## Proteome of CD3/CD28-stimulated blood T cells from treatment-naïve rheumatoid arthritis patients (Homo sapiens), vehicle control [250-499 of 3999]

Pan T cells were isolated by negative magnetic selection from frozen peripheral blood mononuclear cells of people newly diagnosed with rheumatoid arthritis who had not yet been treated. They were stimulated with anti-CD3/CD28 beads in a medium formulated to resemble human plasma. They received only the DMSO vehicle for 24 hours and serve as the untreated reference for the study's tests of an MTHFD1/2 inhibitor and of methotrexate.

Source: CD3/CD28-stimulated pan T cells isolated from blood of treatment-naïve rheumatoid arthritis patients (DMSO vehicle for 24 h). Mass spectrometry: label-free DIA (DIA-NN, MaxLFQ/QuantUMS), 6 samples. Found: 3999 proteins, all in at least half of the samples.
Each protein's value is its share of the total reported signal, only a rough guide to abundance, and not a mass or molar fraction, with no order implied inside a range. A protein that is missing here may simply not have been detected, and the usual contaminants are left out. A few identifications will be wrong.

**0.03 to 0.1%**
- Aconitate hydratase, mitochondrial (ACO2)
- Actin, cytoplasmic 2 (ACTG1)
- Double-stranded RNA-specific adenosine deaminase (ADAR)
- Alcohol dehydrogenase class-3 (ADH5)
- Adenosylhomocysteinase (AHCY)
- Neuroblast differentiation-associated protein AHNAK (AHNAK)
- THO complex subunit 4 (ALYREF)
- Acidic leucine-rich nuclear phosphoprotein 32 family member A (ANP32A)
- Annexin A5 (ANXA5)
- ADP-ribosylation factor 3 (ARF3/ARF1)
- PRA1 family protein 3 (ARL6IP5)
- Actin-related protein 2/3 complex subunit 4 (ARPC4)
- Sodium/potassium-transporting ATPase subunit alpha-1 (ATP1A1)
- Sarcoplasmic/endoplasmic reticulum calcium ATPase 2 (ATP2A2)
- Sarcoplasmic/endoplasmic reticulum calcium ATPase 3 (ATP2A3)
- ATP synthase F(1) complex subunit gamma, mitochondrial (ATP5F1C)
- ATPase inhibitor, mitochondrial (ATP5IF1)
- ATP synthase peripheral stalk subunit OSCP, mitochondrial (ATP5PO)
- B-cell receptor-associated protein 31 (BCAP31)
- Transcription factor BTF3 (BTF3)
- 18S rRNA (guanine-N(7))-methyltransferase (BUD23)
- F-actin-capping protein subunit alpha-1 (CAPZA1)
- Chromobox protein homolog 3 (CBX3)
- Coiled-coil domain-containing protein 86 (CCDC86)
- T-complex protein 1 subunit gamma (CCT3)
- T-complex protein 1 subunit delta (CCT4)
- T-complex protein 1 subunit epsilon (CCT5)
- T-complex protein 1 subunit zeta (CCT6A)
- T-complex protein 1 subunit theta (CCT8)
- T-cell surface antigen CD2 (CD2)
- CD44 antigen (CD44)
- CD9 antigen (CD9)
- Cyclin-dependent kinase 11B (CDK11B)
- Clathrin heavy chain 1 (CLTC)
- Citrate synthase, mitochondrial (CS)
- Cytochrome c (CYCS)
- Aspartate--tRNA ligase, cytoplasmic (DARS1)
- Probable ATP-dependent RNA helicase DDX17 (DDX17)
- ATP-dependent RNA helicase DDX18 (DDX18)
- ATP-dependent RNA helicase DDX24 (DDX24)
- Probable ATP-dependent RNA helicase DDX27 (DDX27)
- Spliceosome RNA helicase DDX39B (DDX39B)
- ATP-dependent RNA helicase DDX3X (DDX3X)
- Probable ATP-dependent RNA helicase DDX6 (DDX6)
- Neutrophil defensin 1 (DEFA1/DEFA3)
- ATP-dependent RNA helicase DHX15 (DHX15)
- ATP-dependent RNA helicase A (DHX9)
- DnaJ homolog subfamily A member 1 (DNAJA1)
- Dynamin-2 (DNM2)
- Elongation factor 1-delta (EEF1D)
- Eukaryotic translation initiation factor 1A, X-chromosomal (EIF1AX)
- Eukaryotic translation initiation factor 2 subunit 1 (EIF2S1)
- Eukaryotic translation initiation factor 2 subunit 3 (EIF2S3)
- Eukaryotic translation initiation factor 3 subunit A (EIF3A)
- Eukaryotic translation initiation factor 3 subunit B (EIF3B)
- Eukaryotic translation initiation factor 3 subunit G (EIF3G)
- Eukaryotic translation initiation factor 3 subunit H (EIF3H)
- Eukaryotic translation initiation factor 4 gamma 1 (EIF4G1)
- Eukaryotic translation initiation factor 4H (EIF4H)
- RNA-binding protein EWS (EWSR1)
- Fatty acid-binding protein 5 (FABP5)
- Protein FAM98B (FAM98B)
- Ras GTPase-activating protein-binding protein 1 (G3BP1)
- Guanylate-binding protein 2 (GBP2)
- Rab GDP dissociation inhibitor beta (GDI2)
- Glutamate dehydrogenase 1, mitochondrial (GLUD1)
- Guanine nucleotide-binding protein G(i) subunit alpha-2 (GNAI2)
- Guanine nucleotide-binding protein G(I)/G(S)/G(T) subunit beta-1 (GNB1)
- Guanine nucleotide-binding protein-like 1 (GNL1)
- Aspartate aminotransferase, mitochondrial (GOT2)
- Granzyme B (GZMB)
- Histidine--tRNA ligase, cytoplasmic (HARS1)
- Hematopoietic lineage cell-specific protein (HCLS1)
- Hexokinase-1 (HK1)
- Heterogeneous nuclear ribonucleoprotein A0 (HNRNPA0)
- Heterogeneous nuclear ribonucleoprotein A/B (HNRNPAB)
- Heterogeneous nuclear ribonucleoprotein D-like (HNRNPDL)
- Heterogeneous nuclear ribonucleoprotein L (HNRNPL)
- Heterogeneous nuclear ribonucleoprotein U-like protein 1 (HNRNPUL1)
- Heterogeneous nuclear ribonucleoprotein U-like protein 2 (HNRNPUL2)
- Heterochromatin protein 1-binding protein 3 (HP1BP3)
- Heat shock 70 kDa protein 1A (HSPA1A/HSPA1B)
- Heat shock 70 kDa protein 1-like (HSPA1L)
- Heat shock 70 kDa protein 4 (HSPA4)
- Heat shock 70 kDa protein 6 (HSPA6)
- Heat shock protein 105 kDa (HSPH1)
- Isocitrate dehydrogenase [NADP], mitochondrial (IDH2)
- Gamma-interferon-inducible protein 16 (IFI16)
- Interleukin enhancer-binding factor 2 (ILF2)
- Interleukin enhancer-binding factor 3 (ILF3)
- Inosine-5'-monophosphate dehydrogenase 2 (IMPDH2)
- Ras GTPase-activating-like protein IQGAP1 (IQGAP1)
- Integrin alpha-IIb (ITGA2B)
- Integrin beta-2 (ITGB2)
- Integrin beta-3 (ITGB3)
- Lysine--tRNA ligase (KARS1)
- KH domain-containing, RNA-binding, signal transduction-associated protein 1 (KHDRBS1)
- Kinectin (KTN1)
- Lysosome-associated membrane glycoprotein 1 (LAMP1)
- Tyrosine-protein kinase Lck (LCK)
- Lamin-B2 (LMNB2)
- Putative RNA-binding protein Luc7-like 2 (LUC7L2)
- Lysozyme C (LYZ)
- S-adenosylmethionine synthase isoform type-2 (MAT2A)
- Matrin-3 (MATR3)
- DNA replication licensing factor MCM4 (MCM4)
- NAD-dependent malic enzyme, mitochondrial (ME2)
- Methyl-CpG-binding protein 2 (MECP2)
- Myeloperoxidase (MPO)
- Myosin regulatory light polypeptide 9 (MYL9)
- Nicotinamide phosphoribosyltransferase (NAMPT)
- Nucleosome assembly protein 1-like 1 (NAP1L1)
- Nucleoside diphosphate kinase B (NME2)
- Nucleolar protein 56 (NOP56)
- Nucleolar protein 58 (NOP58)
- Nuclear pore complex protein Nup98-Nup96 (NUP98)
- Protein disulfide-isomerase (P4HB)
- Polyadenylate-binding protein 4 (PABPC4)
- Platelet-activating factor acetylhydrolase IB subunit beta (PAFAH1B1)
- Bifunctional phosphoribosylaminoimidazole carboxylase/phosphoribosylaminoimidazole succinocarboxamide synthetase (PAICS)
- Poly [ADP-ribose] polymerase 1 (PARP1)
- Poly(rC)-binding protein 2 (PCBP2)
- Protein disulfide-isomerase A6 (PDIA6)
- Phosphatidylethanolamine-binding protein 1 (PEBP1)
- ATP-dependent 6-phosphofructokinase, platelet type (PFKP)
- Phosphopentomutase (PGM2)
- Pleckstrin (PLEK)
- Purine nucleoside phosphorylase (PNP)
- Ribonucleases P/MRP protein subunit POP1 (POP1)
- Serine/threonine-protein phosphatase PP1-alpha catalytic subunit (PPP1CA)
- Peroxiredoxin-4 (PRDX4)
- Protein arginine N-methyltransferase 1 (PRMT1)
- Proteasome subunit alpha type-1 (PSMA1)
- Proteasome subunit alpha type-3 (PSMA3)
- Proteasome subunit alpha type-6 (PSMA6)
- Proteasome subunit alpha type-7 (PSMA7)
- Proteasome subunit beta type-1 (PSMB1)
- Proteasome subunit beta type-8 (PSMB8)
- 26S proteasome regulatory subunit 8 (PSMC5)
- Proteasome activator complex subunit 1 (PSME1)
- Prothymosin alpha (PTMA)
- Tyrosine-protein phosphatase non-receptor type 6 (PTPN6)
- Receptor-type tyrosine-protein phosphatase C (PTPRC)
- Glycogen phosphorylase, brain form (PYGB)
- Ras-related protein Rab-10 (RAB10)
- Ras-related protein Rab-7a (RAB7A)
- Ras-related protein Rap-1b (RAP1B)
- RNA-binding protein 3 (RBM3)
- RNA-binding protein 8A (RBM8A)
- Rho-related GTP-binding protein RhoG (RHOG)
- Large ribosomal subunit protein eL43 (RPL37A)
- Large ribosomal subunit protein eL38 (RPL38)
- Large ribosomal subunit protein uL6 (RPL9)
- Small ribosomal subunit protein uS14 (RPS29)
- Ribosomal L1 domain-containing protein 1 (RSL1D1)
- Reticulon-4 (RTN4)
- Runt-related transcription factor 1 (RUNX1)
- RuvB-like 2 (RUVBL2)
- Deoxynucleoside triphosphate triphosphohydrolase SAMHD1 (SAMHD1)
- Succinate dehydrogenase [ubiquinone] flavoprotein subunit, mitochondrial (SDHA)
- Vesicle-trafficking protein SEC22b (SEC22B)
- Nucleoporin SEH1 (SEH1L)
- Septin-6 (SEPTIN6)
- Septin-7 (SEPTIN7)
- Septin-9 (SEPTIN9)
- Leukocyte elastase inhibitor (SERPINB1)
- Serpin B9 (SERPINB9)
- SH3 domain-binding glutamic acid-rich-like protein 3 (SH3BGRL3)
- ADP/ATP translocase 2 (SLC25A5)
- Solute carrier family 2, facilitated glucose transporter member 3 (SLC2A3)
- Staphylococcal nuclease domain-containing protein 1 (SND1)
- Small nuclear ribonucleoprotein-associated proteins B and B' (SNRPB/SNRPN)
- Small nuclear ribonucleoprotein Sm D1 (SNRPD1)
- Small nuclear ribonucleoprotein Sm D2 (SNRPD2)
- Spectrin alpha chain, non-erythrocytic 1 (SPTAN1)
- Sulfide:quinone oxidoreductase, mitochondrial (SQOR)
- Signal recognition particle 14 kDa protein (SRP14)
- Serine/arginine-rich splicing factor 1 (SRSF1)
- Serine/arginine-rich splicing factor 5 (SRSF5)
- Lupus La protein (SSB)
- Single-stranded DNA-binding protein, mitochondrial (SSBP1)
- Signal transducer and activator of transcription 1-alpha/beta (STAT1)
- Signal transducer and activator of transcription 5A (STAT5A)
- Stress-induced-phosphoprotein 1 (STIP1)
- Spermatid perinuclear RNA-binding protein (STRBP)
- Small ubiquitin-related modifier 2 (SUMO2)
- Transaldolase (TALDO1)
- Threonine--tRNA ligase 1, cytoplasmic (TARS1)
- T-complex protein 1 subunit alpha (TCP1)
- Thrombospondin-1 (THBS1)
- Voltage-gated monoatomic cation channel TMEM109 (TMEM109)
- Tropomyosin alpha-3 chain (TPM3)
- Tropomyosin alpha-4 chain (TPM4)
- Transformer-2 protein homolog beta (TRA2B)
- Transcription intermediary factor 1-beta (TRIM28)
- Elongation factor Tu, mitochondrial (TUFM)
- Thioredoxin (TXN)
- Ubiquitin-like modifier-activating enzyme 1 (UBA1)
- Ubiquitin-conjugating enzyme E2 L3 (UBE2L3)
- UBX domain-containing protein 1 (UBXN1)
- Non-selective voltage-gated ion channel VDAC2 (VDAC2)
- Non-selective voltage-gated ion channel VDAC3 (VDAC3)
- Exportin-T (XPOT)
- 14-3-3 protein gamma (YWHAG)

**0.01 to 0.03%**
- Apoptosis-inducing factor 1, mitochondrial (AIFM1)
- Aldehyde dehydrogenase family 16 member A1 (ALDH16A1)
- Annexin A11 (ANXA11)
- ADP-ribosylation factor 5 (ARF5)
- Bifunctional purine biosynthesis protein ATIC (ATIC)
- F-actin-capping protein subunit alpha-2 (CAPZA2)
- Caveolae-associated protein 2 (CAVIN2)
- Coiled-coil domain-containing protein 124 (CCDC124)
- CDKN2A-interacting protein (CDKN2AIP)
- Clustered mitochondria protein homolog (CLUH)
- Coronin-7 (CORO7)
- Cytochrome c oxidase subunit 4 isoform 1, mitochondrial (COX4I1)
- Exosome complex exonuclease RRP44 (DIS3)
- DnaJ homolog subfamily C member 9 (DNAJC9)
- Delta(3,5)-Delta(2,4)-dienoyl-CoA isomerase, mitochondrial (ECH1)
- EH domain-containing protein 1 (EHD1)
- Eukaryotic translation initiation factor 3 subunit C (EIF3C)
- Eukaryotic translation initiation factor 5A-1 (EIF5A)
- Extended synaptotagmin-2 (ESYT2)
- Ubiquitin-like FUBI-ribosomal protein eS30 fusion protein (FAU)
- Peptidyl-prolyl cis-trans isomerase FKBP4 (FKBP4)
- GTPase IMAP family member 4 (GIMAP4)
- Histone H2A type 1-B/E (H2AC4/H2AC25)
- Histone H2B type F-S (H2BC12L)
- Trifunctional enzyme subunit alpha, mitochondrial (HADHA)
- Histone deacetylase 1 (HDAC1)
- Putative heat shock protein HSP 90-beta 4 (HSP90AB4P)
- 10 kDa heat shock protein, mitochondrial (HSPE1)
- 17S U2 SnRNP complex component HTATSF1 (HTATSF1)
- MICOS complex subunit MIC60 (IMMT)
- Nuclear migration protein nudC (NUDC)
- 6-phosphogluconate dehydrogenase, decarboxylating (PGD)
- DNA-dependent protein kinase catalytic subunit (PRKDC)
- Proteasome subunit alpha type-4 (PSMA4)
- Ras-related protein Rab-1A (RAB1A)
- Ras-related protein Rab-21 (RAB21)
- Ras-related protein Rab-5A (RAB5A)
- Dolichyl-diphosphooligosaccharide--protein glycosyltransferase subunit 1 (RPN1)
- Septin-2 (SEPTIN2)
- U5 small nuclear ribonucleoprotein 200 kDa helicase (SNRNP200)
- Protein SON (SON)
- SUN domain-containing protein 2 (SUN2)
- Transgelin-2 (TAGLN2)
- Tapasin (TAPBP)
- Twinfilin-2 (TWF2)
- Splicing factor U2AF 65 kDa subunit (U2AF2)